## PRRC2A – BAT2_N domain-containing protein, Cavia porcellus

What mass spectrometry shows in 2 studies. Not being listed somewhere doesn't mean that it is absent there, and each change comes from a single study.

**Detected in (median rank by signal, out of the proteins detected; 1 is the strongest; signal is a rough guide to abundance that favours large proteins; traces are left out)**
  retina; rank 2200 of 6600 (1 study)
  sclera; rank 3400 of 6100 (1 study)
  choroid; rank 3800 of 6700 (1 study)

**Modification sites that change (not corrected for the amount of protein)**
  S1222 phosphorylation (XP_013012203.1): left ventricle free wall of guinea pig hearts; aortic constriction plus isoproterenol heart failure vs sham control: 1.5× higher (n=4)